**Polar metabolites in interstitial fluid of subcutaneous KP lung adenocarcinoma in mice**

Tumor interstitial fluid is the extracellular fluid that bathes cancer cells. Here it was spun out of subcutaneous transplants of mouse lung adenocarcinoma driven by oncogenic Kras and loss of p53 (the KP model), with Keap1 intact. Concentrations were measured against chemical standards and isotope-labelled internal standards by HILIC LC-MS in positive ion mode.

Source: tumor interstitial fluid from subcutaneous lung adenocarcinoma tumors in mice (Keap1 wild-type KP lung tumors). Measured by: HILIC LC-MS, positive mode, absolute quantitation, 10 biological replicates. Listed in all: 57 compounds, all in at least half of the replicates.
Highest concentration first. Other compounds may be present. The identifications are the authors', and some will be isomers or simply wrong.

| molecule | seen in |
| --- | --- |
| Alanine | 10/10 |
| Glycine | 10/10 |
| Phosphocreatine | 10/10 |
| Glutamine | 10/10 |
| Threonine | 10/10 |
| Phosphocholine | 10/10 |
| Lysine | 10/10 |
| Valine | 10/10 |
| Glycerol 3-phosphate | 10/10 |
| Proline | 10/10 |
| Glycerophosphocholine | 10/10 |
| Leucine | 10/10 |
| Serine | 10/10 |
| Choline | 10/10 |
| Ornithine | 10/10 |
| Hypoxanthine | 10/10 |
| Glutathione disulfide | 6/10 |
| Isoleucine | 10/10 |
| Methionine | 10/10 |
| Phenylalanine | 10/10 |
| Inosine | 10/10 |
| Betaine | 10/10 |
| Tyrosine | 10/10 |
| Asparagine | 10/10 |
| Histidine | 10/10 |
| Hypotaurine | 10/10 |
| Nicotinamide | 10/10 |
| Glutathione | 10/10 |
| Citrulline | 10/10 |
| Tryptophan | 10/10 |
| Carnitine | 10/10 |
| beta-Alanine | 10/10 |
| CAR 2:0 | 10/10 |
| Cytidine | 10/10 |
| Cystine | 10/10 |
| Aminoadipic acid | 10/10 |
| Guanidoacetic acid | 10/10 |
| Creatinine | 10/10 |
| N-Acetylaspartic acid | 10/10 |
| Methionine sulfoxide | 10/10 |
| Pipecolic acid | 10/10 |
| Arginine | 10/10 |
| Urocanic acid | 10/10 |
| Sarcosine | 10/10 |
| CDP-choline | 10/10 |
| Cystathionine | 10/10 |
| GABA | 10/10 |
| N-Acetylglutamic acid | 10/10 |
| Carnosine | 10/10 |
| Pantothenic acid | 10/10 |
| Kynurenine | 10/10 |
| CMP | 9/10 |
| Deoxycytidine | 10/10 |
| S-Adenosylhomocysteine | 6/10 |
| N6-Acetyllysine | 10/10 |
| Dimethylarginine | 10/10 |
| Indolelactic acid | 8/10 |

Alanine, glycine and glutamine rank near the top, but arginine sits near the bottom, far below the other protein amino acids. Phosphocreatine, phosphocholine and glycerophosphocholine rank high for an extracellular fluid. Some of these intracellular metabolites may come from cells damaged while the fluid was collected.